TG 61:3

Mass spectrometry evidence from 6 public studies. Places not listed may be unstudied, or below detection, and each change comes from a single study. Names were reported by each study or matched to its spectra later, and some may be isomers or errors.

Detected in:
- blood plasma (Homo sapiens)  1 study
- Hep3B cells (Homo sapiens)  1 study
- sciatic nerve (Mus musculus)  1 study
- kidney (Mus musculus)  1 study
- blood plasma (Rattus norvegicus)  1 study
- blood serum (Rattus norvegicus)  1 study

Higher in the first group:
- oleic acid (24 h) vs basal medium, in wild-type PNPLA3 cells [human Hep3B cells expressing wild-type PNPLA3]: 2.2x (n=12)

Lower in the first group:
- lauric acid-rich diet vs normal chow, both with vehicle [plasma of female mice with experimental autoimmune encephalomyelitis]: 4.9x (n=9)
- repeated closed-head impacts vs sham, 4 h after [serum of adult male and female Sprague-Dawley rats]: 1.6x (n=11)